## Os07g0163800 (ubiquitinyl hydrolase 1) in Oryza sativa

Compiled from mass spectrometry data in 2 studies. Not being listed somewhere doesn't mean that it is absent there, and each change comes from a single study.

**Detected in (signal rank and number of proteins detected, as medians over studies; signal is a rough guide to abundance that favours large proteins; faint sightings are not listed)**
* shoot; no. 1400 of 4300 (1 study)
* shoot (Oryza sativa with Rhizoctonia solani); no. 1400 of 4300 (1 study)
* seedling; no. 1900 of 4200 (1 study)